## Map2 – Microtubule-associated protein 2, Rattus norvegicus [P15146]

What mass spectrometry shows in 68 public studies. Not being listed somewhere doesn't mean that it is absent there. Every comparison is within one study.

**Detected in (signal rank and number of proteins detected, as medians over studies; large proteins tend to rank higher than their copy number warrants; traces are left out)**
- medial amygdala: #8 of 4500 (1 study)
- visual cortex: #7 of 1900 (1 study)
- lateral septum: #15 of 3800 (1 study)
- medial prefrontal cortex: #23 of 4500 (1 study)
- neurointermediate lobe of pituitary: #38 of 7400 (2 studies, 38 to 39)
- cortical neurons: #28 of 3300 (2 studies, 20 to 37)
- neocortex: #30 of 3300 (1 study)
- hippocampus: #34 of 4000 (11 studies, middle half 17 to 110)
- nucleus accumbens: #110 of 5900 (2 studies, 38 to 180)
- frontal cortex: #120 of 5800 (2 studies, 13 to 220)
- ependymal cells: #71 of 1100 (1 study)
- cerebellar white matter: #160 of 4900 (1 study)
- cerebellum molecular layer: #160 of 5100 (1 study)
- cerebral cortex: #190 of 3900 (1 study)
- brain: #220 of 2800 (7 studies, 24 to 1500)
- oligodendrocyte precursor cells: #270 of 3400 (1 study)
- spinal dorsal horn: #230 of 1700 (1 study)
- spinal cord: #450 of 5500 (4 studies, 240 to 490)
- retina: #180 of 690 (1 study)
- trigeminal ganglion: #710 of 4800 (1 study)
- INS-1 cells: #920 of 5000 (1 study)
- INS-1E cells: #1200 of 6300 (2 studies, 580 to 1900)
- C6 cells: #720 of 1300 (1 study)
- PC12 cells: #1200 of 2900 (2 studies)
- R28 cells: #1600 of 4200 (1 study)
- INS-1 832/13 cells: #1700 of 3200 (1 study)
- lung: #2600 of 7600 (2 studies, 1800 to 3300)
- RCS cells: #1800 of 3400 (1 study)
- Sertoli cells: #2100 of 4400 (1 study)
- testis: #1900 of 2900 (3 studies, 1500 to 3200)
- submandibular gland: #2400 of 4700 (1 study)
- cultured neuronal cells: #3300 of 6300 (1 study)
- bone marrow mesenchymal stromal cells: #3800 of 7300 (1 study)
- spermatids: #2900 of 4200 (1 study)
- kidney: #3900 of 7600 (2 studies, 3500 to 4300)

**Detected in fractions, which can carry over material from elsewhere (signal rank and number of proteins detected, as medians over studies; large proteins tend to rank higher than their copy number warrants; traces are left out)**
- prefrontal cortex, synaptosomes: #6 of 1800 (1 study)
- frontal cortex, synaptosomes: #27 of 6700 (1 study)
- prefrontal cortex, non-synaptic mitochondria: #14 of 960 (1 study)
- cultured neurons, membranes: #36 of 2300 (1 study)
- hippocampus, synaptoneurosomes: #58 of 3800 (1 study)
- striatum, membranes: #60 of 2400 (1 study)
- prefrontal cortex, cytosol: #48 of 1200 (2 studies, 48 to 49)
- spermatids, manchette: #94 of 1700 (1 study)
- prefrontal cortex, synaptosol: #71 of 850 (1 study)
- forebrain, postsynaptic density lattice: #56 of 360 (1 study)
- kidney, mitochondria: #160 of 810 (1 study)
- brain, synaptic vesicles: #490 of 2300 (2 studies, 380 to 590)
- INS-1E cells, membranes: #1100 of 9300 (1 study)
- INS-1E cells, cytoplasm: #1500 of 6800 (1 study)
- INS-1E cells, nucleus: #2200 of 9300 (1 study)

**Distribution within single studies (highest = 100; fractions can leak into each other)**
- brain 100, testis 2, kidney 1, spleen 1, down to lung 1

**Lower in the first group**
- right cerebral cortex of adult rats; MCAO with 1 day reperfusion vs sham: 1.8× (n=4)
- right cerebral cortex of adult rats; MCAO with 7 days reperfusion vs sham: 1.9× (n=4)
- right cerebral cortex of adult rats; MCAO with 14 days reperfusion vs sham: 1.5× (n=4)
- primary oligodendrocyte precursor cells from neonatal rat cortex, differentiated in culture; 6 days of differentiation vs undifferentiated: 1.7× (n=2)

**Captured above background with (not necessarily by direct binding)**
- streptavidin pull-downs of biotinylated proteins from cultured rat cortical neurons expressing BioID2 fusions; TTBK2 pull-down vs GFP control: 14× (n=3)
- lentivirally transduced primary cortical neurons from embryonic rats, cultured 8 days in vitro; Myc-BirA*-PARP6 pull-down vs Myc-BirA*-P2A-GFP control: quantified only in BirA*-PARP6 (n=2)

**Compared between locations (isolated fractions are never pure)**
- Rattus norvegicus; liver vs brain: 8.4× lower (n=8, technical repeats)
- Rattus norvegicus; testis vs liver, both fresh frozen: quantified only in testis frozen (n=4)